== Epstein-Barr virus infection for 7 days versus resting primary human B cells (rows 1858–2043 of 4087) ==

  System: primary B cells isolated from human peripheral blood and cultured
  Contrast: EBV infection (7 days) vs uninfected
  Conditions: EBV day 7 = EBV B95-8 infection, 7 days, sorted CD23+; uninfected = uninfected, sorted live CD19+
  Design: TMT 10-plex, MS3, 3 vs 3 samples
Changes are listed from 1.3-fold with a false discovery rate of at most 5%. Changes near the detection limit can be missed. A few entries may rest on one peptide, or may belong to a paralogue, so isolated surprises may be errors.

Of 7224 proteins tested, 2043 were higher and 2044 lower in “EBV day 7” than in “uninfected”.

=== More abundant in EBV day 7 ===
  TIMM21 Mitochondrial import inner membrane translocase subunit Tim21 | 2-fold, 3/3 agree, q=0.0003
  IPO11 Importin-11 | 2-fold, 3/3 agree, q=0.0006
  KATNAL1 Katanin p60 ATPase-containing subunit A-like 1 | 2-fold, 2/2 agree, q=0.03
  ZHX1 Zinc fingers and homeoboxes protein 1 | 2-fold, 3/3 agree, q=0.004
  MRPS6 Small ribosomal subunit protein bS6m | 2-fold, 3/3 agree, q=0.003
  GRPEL1 GrpE protein homolog 1, mitochondrial | 2-fold, 3/3 agree, q=0.0007
  LUC7L Putative RNA-binding protein Luc7-like 1 | 2-fold, 3/3 agree, q=0.0005
  GART Trifunctional purine biosynthetic protein adenosine-3 | 2-fold, 3/3 agree, q=0.0003
  TOMM5 Mitochondrial import receptor subunit TOM5 homolog | 2-fold, 3/3 agree, q=0.001
  MALT1 Mucosa-associated lymphoid tissue lymphoma translocation protein 1 | 2-fold, 3/3 agree, q=0.001
  TOMM34 Mitochondrial import receptor subunit TOM34 | 2-fold, 3/3 agree, q=0.0003
  GLA Alpha-galactosidase A | 2-fold, 3/3 agree, q=0.01
  TRUB2 Pseudouridylate synthase TRUB2, mitochondrial | 2-fold, 3/3 agree, q=0.002
  BEND3 BEN domain-containing protein 3 | 2-fold, 3/3 agree, q=0.001
  CTU2 Cytoplasmic tRNA 2-thiolation protein 2 | 2-fold, 3/3 agree, q=0.002
  IMPDH2 Inosine-5'-monophosphate dehydrogenase 2 | 2-fold, 3/3 agree, q=0.0003
  KDM4C Lysine-specific demethylase 4C | 2-fold, 3/3 agree, q=0.003
  LMO4 LIM domain transcription factor LMO4 | 2-fold, 2/2 agree, q=0.03
  SUGT1 Protein SGT1 homolog | 2-fold, 3/3 agree, q=0.0002
  SYNJ2BP Synaptojanin-2-binding protein | 2-fold, 3/3 agree, q=0.007
  FBXO6 F-box only protein 6 | 2-fold, 3/3 agree, q=0.008
  ATF6 Cyclic AMP-dependent transcription factor ATF-6 alpha | 2-fold, 3/3 agree, q=0.03
  SUV39H1 Histone-lysine N-methyltransferase SUV39H1 | 2-fold, 3/3 agree, q=0.005
  SORBS3 Vinexin | 2-fold, 3/3 agree, q=0.002
  ACBD5 Acyl-CoA-binding domain-containing protein 5 | 2-fold, 3/3 agree, q=0.003
  TXNDC5 Thioredoxin domain-containing protein 5 | 2-fold, 3/3 agree, q=0.01
  NOLC1 Nucleolar and coiled-body phosphoprotein 1 | 2-fold, 3/3 agree, q=0.0002
  TTC12 Tetratricopeptide repeat protein 12 | 2-fold, 2/2 agree, q=0.01
  PISD Phosphatidylserine decarboxylase proenzyme, mitochondrial | 2-fold, 2/2 agree, q=0.02
  SLC35B2 Adenosine 3'-phospho 5'-phosphosulfate transporter 1 | 2-fold, 3/3 agree, q=0.004
  CASP8AP2 CASP8-associated protein 2 | 2-fold, 3/3 agree, q=0.001
  UBE4A Ubiquitin conjugation factor E4 A | 2-fold, 3/3 agree, q=0.002
  GAN Gigaxonin | 2-fold, 3/3 agree, q=0.003
  ATXN2 Ataxin-2 | 2-fold, 3/3 agree, q=0.0004
  NPC2 NPC intracellular cholesterol transporter 2 | 2-fold, 3/3 agree, q=0.003
  TTC19 Tetratricopeptide repeat protein 19, mitochondrial | 2-fold, 3/3 agree, q=0.004
  DNAJC21 DnaJ homolog subfamily C member 21 | 2-fold, 3/3 agree, q=0.0009
  NOA1 Nitric oxide-associated protein 1 | 2-fold, 3/3 agree, q=0.004
  SHQ1 Protein SHQ1 homolog | 2-fold, 3/3 agree, q=0.009
  SSNA1 Microtubule nucleation factor SSNA1 | 2-fold, 3/3 agree, q=0.001
  PM20D2 Xaa-Arg dipeptidase | 2-fold, 3/3 agree, q=0.003
  LONP2 Lon protease homolog 2, peroxisomal | 2-fold, 2/2 agree, q=0.01
  MRPS21 Small ribosomal subunit protein bS21m | 2-fold, 3/3 agree, q=0.004
  WDR6 tRNA (34-2'-O)-methyltransferase regulator WDR6 | 2-fold, 3/3 agree, q=0.005
  IFT74 Intraflagellar transport protein 74 homolog | 2-fold, 3/3 agree, q=0.0005
  KDM5B Lysine-specific demethylase 5B | 2-fold, 3/3 agree, q=0.002
  SMIM12 Small integral membrane protein 12 | 2-fold, 3/3 agree, q=0.004
  SRPRB Signal recognition particle receptor subunit beta | 2-fold, 3/3 agree, q=0.0005
  MRPS14 Small ribosomal subunit protein uS14m | 2-fold, 3/3 agree, q=0.002
  FKBP4 Peptidyl-prolyl cis-trans isomerase FKBP4 | 2-fold, 3/3 agree, q=0.0003
  ALPK1 Alpha-protein kinase 1 | 2-fold, 2/2 agree, q=0.04
  ATAD3B ATPase family AAA domain-containing protein 3B | 2-fold, 3/3 agree, q=0.0002
  ATR Serine/threonine-protein kinase ATR | 2-fold, 3/3 agree, q=0.0005
  SMYD4 Protein-lysine N-methyltransferase SMYD4 | 2-fold, 3/3 agree, q=0.002
  NUFIP1 FMR1-interacting protein NUFIP1 | 2-fold, 3/3 agree, q=0.004
  JPT2 Jupiter microtubule associated homolog 2 | 2-fold, 3/3 agree, q=0.0004
  BHLHE40 Class E basic helix-loop-helix protein 40 | 1.9-fold, 2/2 agree, q=0.04
  PFKP ATP-dependent 6-phosphofructokinase, platelet type | 1.9-fold, 3/3 agree, q=0.0003
  G3BP1 Ras GTPase-activating protein-binding protein 1 | 1.9-fold, 3/3 agree, q=0.002
  ALDH7A1 Alpha-aminoadipic semialdehyde dehydrogenase | 1.9-fold, 3/3 agree, q=0.002
  OCRL Inositol polyphosphate 5-phosphatase OCRL | 1.9-fold, 3/3 agree, q=0.002
  SLC25A13 Electrogenic aspartate/glutamate antiporter SLC25A13, mitochondrial | 1.9-fold, 3/3 agree, q=0.002
  CDIP1 Cell death-inducing p53-target protein 1 | 1.9-fold, 2/2 agree, q=0.04
  ASS1 Argininosuccinate synthase | 1.9-fold, 3/3 agree, q=0.04
  MSRB2 Methionine-R-sulfoxide reductase B2, mitochondrial | 1.9-fold, 3/3 agree, q=0.02
  MRPS10 Small ribosomal subunit protein uS10m | 1.9-fold, 3/3 agree, q=0.003
  ANAPC2 Anaphase-promoting complex subunit 2 | 1.9-fold, 3/3 agree, q=0.001
  APEX2 DNA-(apurinic or apyrimidinic site) endonuclease 2 | 1.9-fold, 2/2 agree, q=0.02
  ZNF598 E3 ubiquitin-protein ligase ZNF598 | 1.9-fold, 3/3 agree, q=0.0008
  CEP152 Centrosomal protein of 152 kDa | 1.9-fold, 3/3 agree, q=0.0005
  SGTA Small glutamine-rich tetratricopeptide repeat-containing protein alpha | 1.9-fold, 3/3 agree, q=0.0005
  UBALD2 UBA-like domain-containing protein 2 | 1.9-fold, 3/3 agree, q=0.004
  CAD Multifunctional protein CAD | 1.9-fold, 3/3 agree, q=0.0003
  MAT2A S-adenosylmethionine synthase isoform type-2 | 1.9-fold, 3/3 agree, q=0.0006
  REXO4 RNA exonuclease 4 | 1.9-fold, 3/3 agree, q=0.0004
  CTIF CBP80/20-dependent translation initiation factor | 1.9-fold, 2/2 agree, q=0.01
  PES1 Pescadillo homolog | 1.9-fold, 3/3 agree, q=0.0003
  GALNT10 Polypeptide N-acetylgalactosaminyltransferase 10 | 1.9-fold, 2/2 agree, q=0.03
  INVS Inversin | 1.9-fold, 2/2 agree, q=0.03
  CEP97 Centrosomal protein of 97 kDa | 1.9-fold, 3/3 agree, q=0.001
  SLFN13 Schlafen family member 13 | 1.9-fold, 3/3 agree, q=0.03
  DNAJC25 DnaJ homolog subfamily C member 25 | 1.9-fold, 3/3 agree, q=0.01
  PDIA6 Protein disulfide-isomerase A6 | 1.9-fold, 3/3 agree, q=0.0004
  YME1L1 ATP-dependent zinc metalloprotease YME1L1 | 1.9-fold, 3/3 agree, q=0.0008
  ADSS2 Adenylosuccinate synthetase isozyme 2 | 1.9-fold, 3/3 agree, q=0.002
  LIMA1 LIM domain and actin-binding protein 1 | 1.9-fold, 3/3 agree, q=0.004
  MMGT1 ER membrane protein complex subunit 5 | 1.9-fold, 2/2 agree, q=0.02
  USP13 Ubiquitin carboxyl-terminal hydrolase 13 | 1.9-fold, 3/3 agree, q=0.001
  BIRC2 Baculoviral IAP repeat-containing protein 2 | 1.9-fold, 3/3 agree, q=0.003
  TELO2 Telomere length regulation protein TEL2 homolog | 1.9-fold, 3/3 agree, q=0.003
  ARID3B AT-rich interactive domain-containing protein 3B | 1.9-fold, 3/3 agree, q=0.003
  GSTP1 Glutathione S-transferase P | 1.9-fold, 3/3 agree, q=0.0004
  EIF2D Eukaryotic translation initiation factor 2D | 1.9-fold, 3/3 agree, q=0.002

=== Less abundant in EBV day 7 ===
  CAPZA2 F-actin-capping protein subunit alpha-2 | 1.9-fold, 3/3 agree, q=0.0008
  ERGIC1 Endoplasmic reticulum-Golgi intermediate compartment protein 1 | 1.9-fold, 3/3 agree, q=0.01
  FCGR2B Low affinity immunoglobulin gamma Fc region receptor II-b | 1.9-fold, 3/3 agree, q=0.0007
  AKR1B15 Aldo-keto reductase family 1 member B15 | 1.9-fold, 2/2 agree, q=0.01
  AKR1B1 Aldo-keto reductase family 1 member B1 | 1.9-fold, 3/3 agree, q=0.0005
  BPHL Serine hydrolase BPHL | 1.9-fold, 3/3 agree, q=0.002
  RASSF2 Ras association domain-containing protein 2 | 1.9-fold, 3/3 agree, q=0.0004
  ADD2 Beta-adducin | 1.9-fold, 3/3 agree, q=0.0004
  PRDX5 Peroxiredoxin-5, mitochondrial | 1.9-fold, 3/3 agree, q=0.001
  PIK3CD Phosphatidylinositol 4,5-bisphosphate 3-kinase catalytic subunit delta isoform | 1.9-fold, 3/3 agree, q=0.0003
  CWF19L2 CWF19-like protein 2 | 1.9-fold, 3/3 agree, q=0.0004
  PYCARD Apoptosis-associated speck-like protein containing a CARD | 1.9-fold, 2/2 agree, q=0.02
  NUCKS1 Nuclear ubiquitous casein and cyclin-dependent kinase substrate 1 | 1.9-fold, 3/3 agree, q=0.001
  HDAC5 Histone deacetylase 5 | 1.9-fold, 3/3 agree, q=0.01
  ECH1 Delta(3,5)-Delta(2,4)-dienoyl-CoA isomerase, mitochondrial | 1.9-fold, 3/3 agree, q=0.0004
  MAPK9 Mitogen-activated protein kinase 9 | 1.9-fold, 2/2 agree, q=0.02
  TNS3 Tensin-3 | 1.9-fold, 3/3 agree, q=0.008
  PWWP2B PWWP domain-containing protein 2B | 1.9-fold, 3/3 agree, q=0.007
  ANP32A Acidic leucine-rich nuclear phosphoprotein 32 family member A | 1.9-fold, 3/3 agree, q=0.0006
  RPS6KA4 Ribosomal protein S6 kinase alpha-4 | 1.9-fold, 3/3 agree, q=0.007
  SYNPO Synaptopodin | 1.9-fold, 3/3 agree, q=0.007
  PTPN7 Tyrosine-protein phosphatase non-receptor type 7 | 1.9-fold, 3/3 agree, q=0.002
  ARHGAP15 Rho GTPase-activating protein 15 | 1.9-fold, 3/3 agree, q=0.0004
  SDF2 Stromal cell-derived factor 2 | 1.9-fold, 3/3 agree, q=0.002
  SEPHS1 Selenide, water dikinase 1 | 1.9-fold, 3/3 agree, q=0.003
  GSTT1 Glutathione S-transferase theta-1 | 1.9-fold, 3/3 agree, q=0.001
  OARD1 ADP-ribose glycohydrolase OARD1 | 1.9-fold, 3/3 agree, q=0.0003
  DYNLL2 Dynein light chain 2, cytoplasmic | 1.9-fold, 2/2 agree, q=0.009
  HERC4 Probable E3 ubiquitin-protein ligase HERC4 | 1.9-fold, 3/3 agree, q=0.004
  RASA2 Ras GTPase-activating protein 2 | 1.9-fold, 3/3 agree, q=0.0007
  ZC2HC1A Zinc finger C2HC domain-containing protein 1A | 1.9-fold, 3/3 agree, q=0.002
  SQOR Sulfide:quinone oxidoreductase, mitochondrial | 1.9-fold, 3/3 agree, q=0.0002
  LZIC Protein LZIC | 1.9-fold, 3/3 agree, q=0.003
  BPGM Bisphosphoglycerate mutase | 1.9-fold, 3/3 agree, q=0.002
  SIPA1L1 Signal-induced proliferation-associated 1-like protein 1 | 1.9-fold, 3/3 agree, q=0.0005
  SMARCA2 SWI/SNF-related matrix-associated actin-dependent regulator of chromatin subfamily A member 2 | 1.9-fold, 3/3 agree, q=0.001
  SVBP Small vasohibin-binding protein | 1.9-fold, 2/2 agree, q=0.02
  CCDC82 Coiled-coil domain-containing protein 82 | 1.9-fold, 3/3 agree, q=0.003
  EP400 E1A-binding protein p400 | 1.8-fold, 3/3 agree, q=0.0006
  ZNF174 Zinc finger protein 174 | 1.8-fold, 3/3 agree, q=0.003
  BCL9L B-cell CLL/lymphoma 9-like protein | 1.8-fold, 3/3 agree, q=0.004
  NPEPL1 Probable aminopeptidase NPEPL1 | 1.8-fold, 3/3 agree, q=0.004
  NCKAP1L Nck-associated protein 1-like | 1.8-fold, 3/3 agree, q=0.001
  HNRNPUL2 Heterogeneous nuclear ribonucleoprotein U-like protein 2 | 1.8-fold, 3/3 agree, q=0.0002
  WWC3 Protein WWC3 | 1.8-fold, 3/3 agree, q=0.004
  ALDH16A1 Aldehyde dehydrogenase family 16 member A1 | 1.8-fold, 3/3 agree, q=0.0008
  RALB Ras-related protein Ral-B | 1.8-fold, 3/3 agree, q=0.0008
  RABEP1 Rab GTPase-binding effector protein 1 | 1.8-fold, 3/3 agree, q=0.0003
  USF1 Upstream stimulatory factor 1 | 1.8-fold, 3/3 agree, q=0.001
  ODF2 Outer dense fiber protein 2 | 1.8-fold, 3/3 agree, q=0.002
  EVL Ena/VASP-like protein | 1.8-fold, 3/3 agree, q=0.0007
  MAF1 Repressor of RNA polymerase III transcription MAF1 homolog | 1.8-fold, 3/3 agree, q=0.002
  VPS11 Vacuolar protein sorting-associated protein 11 homolog | 1.8-fold, 3/3 agree, q=0.0006
  VRK3 Serine/threonine-protein kinase VRK3 | 1.8-fold, 3/3 agree, q=0.001
  WASF2 Actin-binding protein WASF2 | 1.8-fold, 3/3 agree, q=0.0003
  HK1 Hexokinase-1 | 1.8-fold, 3/3 agree, q=0.0002
  RP9 Retinitis pigmentosa 9 protein | 1.8-fold, 3/3 agree, q=0.0004
  NRF1 Nuclear respiratory factor 1 | 1.8-fold, 3/3 agree, q=0.007
  ANGEL2 Protein angel homolog 2 | 1.8-fold, 3/3 agree, q=0.004
  ARFIP1 Arfaptin-1 | 1.8-fold, 3/3 agree, q=0.001
  DENND10 DENN domain-containing protein 10 | 1.8-fold, 3/3 agree, q=0.007
  PI4K2A Phosphatidylinositol 4-kinase type 2-alpha | 1.8-fold, 3/3 agree, q=0.002
  SMAP Small acidic protein | 1.8-fold, 3/3 agree, q=0.0003
  PRR12 Proline-rich protein 12 | 1.8-fold, 3/3 agree, q=0.0005
  AKAP13 A-kinase anchor protein 13 | 1.8-fold, 3/3 agree, q=0.0006
  NDUFC1 NADH dehydrogenase [ubiquinone] 1 subunit C1, mitochondrial | 1.8-fold, 3/3 agree, q=0.002
  SUCLG1 Succinate--CoA ligase [ADP/GDP-forming] subunit alpha, mitochondrial | 1.8-fold, 3/3 agree, q=0.0003
  CAPZB F-actin-capping protein subunit beta | 1.8-fold, 3/3 agree, q=0.0002
  COX4I1 Cytochrome c oxidase subunit 4 isoform 1, mitochondrial | 1.8-fold, 3/3 agree, q=0.0003
  DECR1 2,4-dienoyl-CoA reductase [(3E)-enoyl-CoA-producing], mitochondrial | 1.8-fold, 3/3 agree, q=0.001
  CABIN1 Calcineurin-binding protein cabin-1 | 1.8-fold, 3/3 agree, q=0.0006
  GAA Lysosomal alpha-glucosidase | 1.8-fold, 3/3 agree, q=0.001
  PRR14 Proline-rich protein 14 | 1.8-fold, 2/2 agree, q=0.05
  ZBTB24 Zinc finger and BTB domain-containing protein 24 | 1.8-fold, 3/3 agree, q=0.0006
  PHIP PH-interacting protein | 1.8-fold, 3/3 agree, q=0.0003
  DNAJB1 DnaJ homolog subfamily B member 1 | 1.8-fold, 3/3 agree, q=0.0006
  CRBN Protein cereblon | 1.8-fold, 3/3 agree, q=0.001
  ATF1 Cyclic AMP-dependent transcription factor ATF-1 | 1.8-fold, 3/3 agree, q=0.0008
  COX7A2L Cytochrome c oxidase subunit 7A2-like, mitochondrial | 1.8-fold, 3/3 agree, q=0.0005
  LMBRD1 Lysosomal cobalamin transport escort protein LMBD1 | 1.8-fold, 2/2 agree, q=0.05
  CIRBP Cold-inducible RNA-binding protein | 1.8-fold, 3/3 agree, q=0.0003
  PRKAR1A cAMP-dependent protein kinase type I-alpha regulatory subunit | 1.8-fold, 3/3 agree, q=0.0003
  HCLS1 Hematopoietic lineage cell-specific protein | 1.8-fold, 3/3 agree, q=0.0004
  RAB39B Ras-related protein Rab-39B | 1.8-fold, 3/3 agree, q=0.0008
  TCF12 Transcription factor 12 | 1.8-fold, 3/3 agree, q=0.001
  ARPC1B Actin-related protein 2/3 complex subunit 1B | 1.8-fold, 3/3 agree, q=0.0006
  EFR3A Protein EFR3 homolog A | 1.8-fold, 3/3 agree, q=0.0008
  PSMD5 26S proteasome non-ATPase regulatory subunit 5 | 1.8-fold, 3/3 agree, q=0.002
  APPL2 DCC-interacting protein 13-beta | 1.8-fold, 2/2 agree, q=0.03
  ERBIN Erbin | 1.8-fold, 3/3 agree, q=0.0004
  TOLLIP Toll-interacting protein | 1.8-fold, 3/3 agree, q=0.004
  RAB2A Ras-related protein Rab-2A | 1.8-fold, 3/3 agree, q=0.02
  GATD1 Glutamine amidotransferase-like class 1 domain-containing protein 1 | 1.8-fold, 3/3 agree, q=0.002